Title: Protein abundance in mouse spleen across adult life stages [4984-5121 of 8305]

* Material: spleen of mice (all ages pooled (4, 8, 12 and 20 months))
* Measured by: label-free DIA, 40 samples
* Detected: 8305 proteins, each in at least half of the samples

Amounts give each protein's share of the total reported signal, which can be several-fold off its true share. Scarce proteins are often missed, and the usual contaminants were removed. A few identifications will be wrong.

{"Rank": 4984, "Gene": "Rars2", "Protein": "Probable arginine--tRNA ligase, mitochondrial", "Amount (ppm)": 10, "Seen in": "40/40"}
{"Rank": 4985, "Gene": "Gpalpp1", "Protein": "GPALPP motifs-containing protein 1", "Amount (ppm)": 10, "Seen in": "40/40"}
{"Rank": 4986, "Gene": "Arl2bp", "Protein": "ADP-ribosylation factor-like protein 2-binding protein", "Amount (ppm)": 10, "Seen in": "40/40"}
{"Rank": 4987, "Gene": "Wdr13", "Protein": "WD repeat-containing protein 13", "Amount (ppm)": 10, "Seen in": "40/40"}
{"Rank": 4988, "Gene": "Znf830", "Protein": "Zinc finger protein 830", "Amount (ppm)": 10, "Seen in": "40/40"}
{"Rank": 4989, "Gene": "Pdcd2", "Protein": "Programmed cell death protein 2", "Amount (ppm)": 10, "Seen in": "40/40"}
{"Rank": 4990, "Gene": "Mical3", "Protein": "[F-actin]-monooxygenase MICAL3", "Amount (ppm)": 10, "Seen in": "40/40"}
{"Rank": 4991, "Gene": "Sigirr", "Protein": "Single Ig IL-1-related receptor", "Amount (ppm)": 10, "Seen in": "40/40"}
{"Rank": 4992, "Gene": "Meaf6", "Protein": "Chromatin modification-related protein MEAF6", "Amount (ppm)": 10, "Seen in": "40/40"}
{"Rank": 4993, "Gene": "Wac", "Protein": "WW domain-containing adapter protein with coiled-coil", "Amount (ppm)": 10, "Seen in": "40/40"}
{"Rank": 4994, "Gene": "Chid1", "Protein": "Chitinase domain-containing protein 1", "Amount (ppm)": 10, "Seen in": "40/40"}
{"Rank": 4995, "Gene": "Pex11b", "Protein": "Peroxisomal membrane protein 11B", "Amount (ppm)": 10, "Seen in": "40/40"}
{"Rank": 4996, "Gene": "Tax1bp1", "Protein": "Tax1-binding protein 1 homolog", "Amount (ppm)": 10, "Seen in": "40/40"}
{"Rank": 4997, "Gene": "Golga4", "Protein": "Golgin subfamily A member 4", "Amount (ppm)": 10, "Seen in": "40/40"}
{"Rank": 4998, "Gene": "Otud5", "Protein": "OTU domain-containing protein 5", "Amount (ppm)": 10, "Seen in": "40/40"}
{"Rank": 4999, "Gene": "Faim", "Protein": "Fas apoptotic inhibitory molecule 1", "Amount (ppm)": 10, "Seen in": "40/40"}
{"Rank": 5000, "Gene": "Gamt", "Protein": "Guanidinoacetate N-methyltransferase", "Amount (ppm)": 10, "Seen in": "40/40"}
{"Rank": 5001, "Gene": "Csnk1g3", "Protein": "Casein kinase I isoform gamma-3", "Amount (ppm)": 10, "Seen in": "40/40"}
{"Rank": 5002, "Gene": "Trim65", "Protein": "E3 ubiquitin-protein ligase TRIM65", "Amount (ppm)": 10, "Seen in": "40/40"}
{"Rank": 5003, "Gene": "Ctbs", "Protein": "Di-N-acetylchitobiase", "Amount (ppm)": 10, "Seen in": "40/40"}
{"Rank": 5004, "Gene": "Kyat1", "Protein": "Kynurenine--oxoglutarate transaminase 1", "Amount (ppm)": 10, "Seen in": "40/40"}
{"Rank": 5005, "Gene": "Dnaaf5", "Protein": "Dynein axonemal assembly factor 5", "Amount (ppm)": 10, "Seen in": "40/40"}
{"Rank": 5006, "Gene": "Fgl2", "Protein": "Fibroleukin", "Amount (ppm)": 10, "Seen in": "40/40"}
{"Rank": 5007, "Gene": "Raf1", "Protein": "RAF proto-oncogene serine/threonine-protein kinase", "Amount (ppm)": 10, "Seen in": "40/40"}
{"Rank": 5008, "Gene": "Cntrl", "Protein": "Centriolin", "Amount (ppm)": 10, "Seen in": "40/40"}
{"Rank": 5009, "Gene": "Micall2", "Protein": "MICAL-like protein 2", "Amount (ppm)": 10, "Seen in": "40/40"}
{"Rank": 5010, "Gene": "Rab34", "Protein": "Ras-related protein Rab-34", "Amount (ppm)": 10, "Seen in": "40/40"}
{"Rank": 5011, "Gene": "Rab11fip1", "Protein": "Rab11 family-interacting protein 1", "Amount (ppm)": 10, "Seen in": "40/40"}
{"Rank": 5012, "Gene": "Clec4a1", "Protein": "C-type lectin domain family 4, member a1", "Amount (ppm)": 10, "Seen in": "40/40"}
{"Rank": 5013, "Gene": "Wdr55", "Protein": "WD repeat-containing protein 55", "Amount (ppm)": 10, "Seen in": "40/40"}
{"Rank": 5014, "Gene": "Rilpl2", "Protein": "RILP-like protein 2", "Amount (ppm)": 10, "Seen in": "40/40"}
{"Rank": 5015, "Gene": "Rnf126", "Protein": "E3 ubiquitin-protein ligase RNF126", "Amount (ppm)": 10, "Seen in": "40/40"}
{"Rank": 5016, "Gene": "Leng8", "Protein": "Leukocyte receptor cluster member 8 homolog", "Amount (ppm)": 10, "Seen in": "40/40"}
{"Rank": 5017, "Gene": "Rtn1", "Protein": "Reticulon-1", "Amount (ppm)": 10, "Seen in": "40/40"}
{"Rank": 5018, "Gene": "Ap3s2", "Protein": "AP-3 complex subunit sigma-2", "Amount (ppm)": 10, "Seen in": "40/40"}
{"Rank": 5019, "Gene": "Bltp2", "Protein": "Bridge-like lipid transfer protein family member 2", "Amount (ppm)": 10, "Seen in": "40/40"}
{"Rank": 5020, "Gene": "Fig4", "Protein": "Polyphosphoinositide phosphatase", "Amount (ppm)": 10, "Seen in": "40/40"}
{"Rank": 5021, "Gene": "Timm29", "Protein": "Mitochondrial import inner membrane translocase subunit Tim29", "Amount (ppm)": 10, "Seen in": "40/40"}
{"Rank": 5022, "Gene": "Akap8l", "Protein": "A-kinase anchor protein 8-like", "Amount (ppm)": 10, "Seen in": "40/40"}
{"Rank": 5023, "Gene": "Q8C5K5", "Protein": "Uncharacterized protein CXorf38 homolog", "Amount (ppm)": 10, "Seen in": "40/40"}
{"Rank": 5024, "Gene": "Rabgef1", "Protein": "Rab5 GDP/GTP exchange factor", "Amount (ppm)": 10, "Seen in": "40/40"}
{"Rank": 5025, "Gene": "Mxra8", "Protein": "Matrix remodeling-associated protein 8", "Amount (ppm)": 10, "Seen in": "40/40"}
{"Rank": 5026, "Gene": "Ncam1", "Protein": "Neural cell adhesion molecule 1", "Amount (ppm)": 10, "Seen in": "40/40"}
{"Rank": 5027, "Gene": "Dennd1c", "Protein": "DENN domain-containing protein 1C", "Amount (ppm)": 10, "Seen in": "40/40"}
{"Rank": 5028, "Gene": "Nfya", "Protein": "Nuclear transcription factor Y subunit alpha", "Amount (ppm)": 10, "Seen in": "40/40"}
{"Rank": 5029, "Gene": "Prph", "Protein": "Peripherin", "Amount (ppm)": 10, "Seen in": "40/40"}
{"Rank": 5030, "Gene": "Dohh", "Protein": "Deoxyhypusine hydroxylase", "Amount (ppm)": 10, "Seen in": "40/40"}
{"Rank": 5031, "Gene": "Sptlc1", "Protein": "Serine palmitoyltransferase 1", "Amount (ppm)": 10, "Seen in": "40/40"}
{"Rank": 5032, "Gene": "Q9CRC3", "Protein": "UPF0235 protein C15orf40 homolog", "Amount (ppm)": 10, "Seen in": "40/40"}
{"Rank": 5033, "Gene": "Mrps15", "Protein": "Small ribosomal subunit protein uS15m", "Amount (ppm)": 10, "Seen in": "40/40"}
{"Rank": 5034, "Gene": "Phf23", "Protein": "PHD finger protein 23", "Amount (ppm)": 10, "Seen in": "40/40"}
{"Rank": 5035, "Gene": "Eif2ak2", "Protein": "Interferon-induced, double-stranded RNA-activated protein kinase", "Amount (ppm)": 10, "Seen in": "40/40"}
{"Rank": 5036, "Gene": "Gngt2", "Protein": "Guanine nucleotide-binding protein G(I)/G(S)/G(O) subunit gamma-T2", "Amount (ppm)": 10, "Seen in": "40/40"}
{"Rank": 5037, "Gene": "Oxnad1", "Protein": "Oxidoreductase NAD-binding domain-containing protein 1", "Amount (ppm)": 10, "Seen in": "40/40"}
{"Rank": 5038, "Gene": "Mettl27", "Protein": "Methyltransferase-like 27", "Amount (ppm)": 10, "Seen in": "40/40"}
{"Rank": 5039, "Gene": "Acad12", "Protein": "Acyl-Coenzyme A dehydrogenase family, member 12", "Amount (ppm)": 10, "Seen in": "40/40"}
{"Rank": 5040, "Gene": "Ncor2", "Protein": "Nuclear receptor corepressor 2", "Amount (ppm)": 10, "Seen in": "40/40"}
{"Rank": 5041, "Gene": "Slc16a10", "Protein": "Monocarboxylate transporter 10", "Amount (ppm)": 10, "Seen in": "40/40"}
{"Rank": 5042, "Gene": "Usp19", "Protein": "Ubiquitin carboxyl-terminal hydrolase 19", "Amount (ppm)": 10, "Seen in": "40/40"}
{"Rank": 5043, "Gene": "Tmcc2", "Protein": "Transmembrane and coiled-coil domains protein 2", "Amount (ppm)": 10, "Seen in": "40/40"}
{"Rank": 5044, "Gene": "Rhoh", "Protein": "Rho-related GTP-binding protein RhoH", "Amount (ppm)": 10, "Seen in": "40/40"}
{"Rank": 5045, "Gene": "Erc1", "Protein": "ELKS/Rab6-interacting/CAST family member 1", "Amount (ppm)": 10, "Seen in": "40/40"}
{"Rank": 5046, "Gene": "S1pr1", "Protein": "Sphingosine 1-phosphate receptor 1", "Amount (ppm)": 9.9, "Seen in": "40/40"}
{"Rank": 5047, "Gene": "Jak3", "Protein": "Tyrosine-protein kinase JAK3", "Amount (ppm)": 9.9, "Seen in": "40/40"}
{"Rank": 5048, "Gene": "Top3b", "Protein": "DNA topoisomerase 3-beta-1", "Amount (ppm)": 9.9, "Seen in": "40/40"}
{"Rank": 5049, "Gene": "Mycbp2", "Protein": "E3 ubiquitin-protein ligase MYCBP2", "Amount (ppm)": 9.9, "Seen in": "40/40"}
{"Rank": 5050, "Gene": "Med23", "Protein": "Mediator of RNA polymerase II transcription subunit 23", "Amount (ppm)": 9.9, "Seen in": "40/40"}
{"Rank": 5051, "Gene": "Mrps27", "Protein": "Small ribosomal subunit protein mS27", "Amount (ppm)": 9.9, "Seen in": "40/40"}
{"Rank": 5052, "Gene": "Patl1", "Protein": "Protein PAT1 homolog 1", "Amount (ppm)": 9.9, "Seen in": "40/40"}
{"Rank": 5053, "Gene": "Stn1", "Protein": "CST complex subunit STN1", "Amount (ppm)": 9.9, "Seen in": "40/40"}
{"Rank": 5054, "Gene": "Scarb1", "Protein": "Scavenger receptor class B member 1", "Amount (ppm)": 9.9, "Seen in": "40/40"}
{"Rank": 5055, "Gene": "mt-Nd2", "Protein": "NADH-ubiquinone oxidoreductase chain 2", "Amount (ppm)": 9.9, "Seen in": "40/40"}
{"Rank": 5056, "Gene": "Paqr9", "Protein": "Membrane progesterone receptor epsilon", "Amount (ppm)": 9.9, "Seen in": "40/40"}
{"Rank": 5057, "Gene": "Optn", "Protein": "Optineurin", "Amount (ppm)": 9.9, "Seen in": "40/40"}
{"Rank": 5058, "Gene": "Adat2", "Protein": "tRNA-specific adenosine deaminase 2", "Amount (ppm)": 9.9, "Seen in": "40/40"}
{"Rank": 5059, "Gene": "Pola1", "Protein": "DNA polymerase alpha catalytic subunit", "Amount (ppm)": 9.9, "Seen in": "40/40"}
{"Rank": 5060, "Gene": "Tbc1d10a", "Protein": "TBC1 domain family member 10A", "Amount (ppm)": 9.9, "Seen in": "40/40"}
{"Rank": 5061, "Gene": "Spout1", "Protein": "28S rRNA (uridine-N(3))-methyltransferase", "Amount (ppm)": 9.9, "Seen in": "40/40"}
{"Rank": 5062, "Gene": "Med24", "Protein": "Mediator of RNA polymerase II transcription subunit 24", "Amount (ppm)": 9.9, "Seen in": "40/40"}
{"Rank": 5063, "Gene": "Prmt3", "Protein": "Protein arginine N-methyltransferase 3", "Amount (ppm)": 9.9, "Seen in": "40/40"}
{"Rank": 5064, "Gene": "Slc6a4", "Protein": "Sodium-dependent serotonin transporter", "Amount (ppm)": 9.8, "Seen in": "40/40"}
{"Rank": 5065, "Gene": "Igkv6-23", "Protein": "Immunoglobulin kappa variable 6-23", "Amount (ppm)": 9.8, "Seen in": "40/40"}
{"Rank": 5066, "Gene": "Ankmy2", "Protein": "Ankyrin repeat and MYND domain-containing protein 2", "Amount (ppm)": 9.8, "Seen in": "40/40"}
{"Rank": 5067, "Gene": "Plekho1", "Protein": "Pleckstrin homology domain-containing family O member 1", "Amount (ppm)": 9.8, "Seen in": "40/40"}
{"Rank": 5068, "Gene": "Daam1", "Protein": "Disheveled-associated activator of morphogenesis 1", "Amount (ppm)": 9.8, "Seen in": "40/40"}
{"Rank": 5069, "Gene": "Crocc", "Protein": "Rootletin", "Amount (ppm)": 9.8, "Seen in": "40/40"}
{"Rank": 5070, "Gene": "Idua", "Protein": "Alpha-L-iduronidase", "Amount (ppm)": 9.8, "Seen in": "40/40"}
{"Rank": 5071, "Gene": "Rrp15", "Protein": "RRP15-like protein", "Amount (ppm)": 9.8, "Seen in": "40/40"}
{"Rank": 5072, "Gene": "Mrps24", "Protein": "Small ribosomal subunit protein uS3m", "Amount (ppm)": 9.8, "Seen in": "40/40"}
{"Rank": 5073, "Gene": "Mov10", "Protein": "Putative helicase MOV-10", "Amount (ppm)": 9.8, "Seen in": "40/40"}
{"Rank": 5074, "Gene": "Aatf", "Protein": "Protein AATF", "Amount (ppm)": 9.8, "Seen in": "40/40"}
{"Rank": 5075, "Gene": "Dapk3", "Protein": "Death-associated protein kinase 3", "Amount (ppm)": 9.8, "Seen in": "40/40"}
{"Rank": 5076, "Gene": "Alg8", "Protein": "Dolichyl pyrophosphate Glc1Man9GlcNAc2 alpha-1,3-glucosyltransferase", "Amount (ppm)": 9.8, "Seen in": "40/40"}
{"Rank": 5077, "Gene": "Serpinb8", "Protein": "Serpin B8", "Amount (ppm)": 9.8, "Seen in": "40/40"}
{"Rank": 5078, "Gene": "Ythdc1", "Protein": "YTH domain-containing protein 1", "Amount (ppm)": 9.8, "Seen in": "40/40"}
{"Rank": 5079, "Gene": "Pigu", "Protein": "GPI-anchor transamidase component PIGU", "Amount (ppm)": 9.8, "Seen in": "40/40"}
{"Rank": 5080, "Gene": "Oxa1l", "Protein": "Mitochondrial inner membrane protein OXA1L", "Amount (ppm)": 9.8, "Seen in": "40/40"}
{"Rank": 5081, "Gene": "Asf1b", "Protein": "Histone chaperone ASF1B", "Amount (ppm)": 9.8, "Seen in": "40/40"}
{"Rank": 5082, "Gene": "Gabpb1", "Protein": "GA-binding protein subunit beta-1", "Amount (ppm)": 9.8, "Seen in": "40/40"}
{"Rank": 5083, "Gene": "Derl3", "Protein": "Derlin-3", "Amount (ppm)": 9.8, "Seen in": "40/40"}
{"Rank": 5084, "Gene": "Ncaph", "Protein": "Condensin complex subunit 2", "Amount (ppm)": 9.8, "Seen in": "40/40"}
{"Rank": 5085, "Gene": "Tcp11l2", "Protein": "T-complex protein 11-like protein 2", "Amount (ppm)": 9.8, "Seen in": "40/40"}
{"Rank": 5086, "Gene": "Bhmt", "Protein": "Betaine--homocysteine S-methyltransferase 1", "Amount (ppm)": 9.7, "Seen in": "33/40"}
{"Rank": 5087, "Gene": "Pter", "Protein": "N-acetyltaurine hydrolase", "Amount (ppm)": 9.7, "Seen in": "40/40"}
{"Rank": 5088, "Gene": "Nmt2", "Protein": "Glycylpeptide N-tetradecanoyltransferase 2", "Amount (ppm)": 9.7, "Seen in": "40/40"}
{"Rank": 5089, "Gene": "Sharpin", "Protein": "Sharpin", "Amount (ppm)": 9.7, "Seen in": "40/40"}
{"Rank": 5090, "Gene": "Phykpl", "Protein": "5-phosphohydroxy-L-lysine phospho-lyase", "Amount (ppm)": 9.7, "Seen in": "40/40"}
{"Rank": 5091, "Gene": "Nras", "Protein": "GTPase NRas", "Amount (ppm)": 9.7, "Seen in": "40/40"}
{"Rank": 5092, "Gene": "Dop1b", "Protein": "Protein DOP1B", "Amount (ppm)": 9.7, "Seen in": "40/40"}
{"Rank": 5093, "Gene": "Abraxas1", "Protein": "BRCA1-A complex subunit Abraxas 1", "Amount (ppm)": 9.7, "Seen in": "40/40"}
{"Rank": 5094, "Gene": "Nbas", "Protein": "Neuroblastoma-amplified sequence", "Amount (ppm)": 9.7, "Seen in": "40/40"}
{"Rank": 5095, "Gene": "Capn5", "Protein": "Calpain-5", "Amount (ppm)": 9.7, "Seen in": "40/40"}
{"Rank": 5096, "Gene": "Sox5", "Protein": "Transcription factor SOX-5", "Amount (ppm)": 9.7, "Seen in": "36/40"}
{"Rank": 5097, "Gene": "Pip4p2", "Protein": "Type 2 phosphatidylinositol 4,5-bisphosphate 4-phosphatase", "Amount (ppm)": 9.7, "Seen in": "40/40"}
{"Rank": 5098, "Gene": "Ccdc51", "Protein": "Mitochondrial potassium channel", "Amount (ppm)": 9.7, "Seen in": "40/40"}
{"Rank": 5099, "Gene": "Itgb5", "Protein": "Integrin beta-5", "Amount (ppm)": 9.6, "Seen in": "40/40"}
{"Rank": 5100, "Gene": "Med8", "Protein": "Mediator of RNA polymerase II transcription subunit 8", "Amount (ppm)": 9.6, "Seen in": "40/40"}
{"Rank": 5101, "Gene": "Nanp", "Protein": "N-acylneuraminate-9-phosphatase", "Amount (ppm)": 9.6, "Seen in": "40/40"}
{"Rank": 5102, "Gene": "Tmbim6", "Protein": "Bax inhibitor 1", "Amount (ppm)": 9.6, "Seen in": "40/40"}
{"Rank": 5103, "Gene": "Ormdl2", "Protein": "ORM1-like protein 2", "Amount (ppm)": 9.6, "Seen in": "40/40"}
{"Rank": 5104, "Gene": "Smc6", "Protein": "Structural maintenance of chromosomes protein 6", "Amount (ppm)": 9.6, "Seen in": "40/40"}
{"Rank": 5105, "Gene": "Mtmr14", "Protein": "Phosphatidylinositol-3,5-bisphosphate 3-phosphatase MTMR14", "Amount (ppm)": 9.6, "Seen in": "40/40"}
{"Rank": 5106, "Gene": "Kifc1", "Protein": "Kinesin-like protein KIFC1", "Amount (ppm)": 9.6, "Seen in": "40/40"}
{"Rank": 5107, "Gene": "Pcbd1", "Protein": "Pterin-4-alpha-carbinolamine dehydratase", "Amount (ppm)": 9.6, "Seen in": "40/40"}
{"Rank": 5108, "Gene": "Kiaa0513", "Protein": "Uncharacterized protein KIAA0513", "Amount (ppm)": 9.6, "Seen in": "40/40"}
{"Rank": 5109, "Gene": "Peak1", "Protein": "Inactive tyrosine-protein kinase PEAK1", "Amount (ppm)": 9.6, "Seen in": "40/40"}
{"Rank": 5110, "Gene": "Gemin5", "Protein": "Gem-associated protein 5", "Amount (ppm)": 9.6, "Seen in": "40/40"}
{"Rank": 5111, "Gene": "Rabggtb", "Protein": "Geranylgeranyl transferase type-2 subunit beta", "Amount (ppm)": 9.6, "Seen in": "40/40"}
{"Rank": 5112, "Gene": "Fnbp4", "Protein": "Formin-binding protein 4", "Amount (ppm)": 9.6, "Seen in": "40/40"}
{"Rank": 5113, "Gene": "Nabp2", "Protein": "SOSS complex subunit B1", "Amount (ppm)": 9.6, "Seen in": "40/40"}
{"Rank": 5114, "Gene": "Eogt", "Protein": "EGF domain-specific O-linked N-acetylglucosamine transferase", "Amount (ppm)": 9.6, "Seen in": "40/40"}
{"Rank": 5115, "Gene": "Abca9", "Protein": "ATP-binding cassette sub-family A member 9", "Amount (ppm)": 9.6, "Seen in": "40/40"}
{"Rank": 5116, "Gene": "Ints7", "Protein": "Integrator complex subunit 7", "Amount (ppm)": 9.5, "Seen in": "40/40"}
{"Rank": 5117, "Gene": "Ces1h", "Protein": "Carboxylic ester hydrolase", "Amount (ppm)": 9.5, "Seen in": "36/40"}
{"Rank": 5118, "Gene": "Spin1", "Protein": "Spindlin-1", "Amount (ppm)": 9.5, "Seen in": "40/40"}
{"Rank": 5119, "Gene": "Il18", "Protein": "Interleukin-18", "Amount (ppm)": 9.5, "Seen in": "40/40"}
{"Rank": 5120, "Gene": "Mcemp1", "Protein": "Mast cell-expressed membrane protein 1", "Amount (ppm)": 9.5, "Seen in": "40/40"}
{"Rank": 5121, "Gene": "Hmcn1", "Protein": "Hemicentin-1", "Amount (ppm)": 9.5, "Seen in": "40/40"}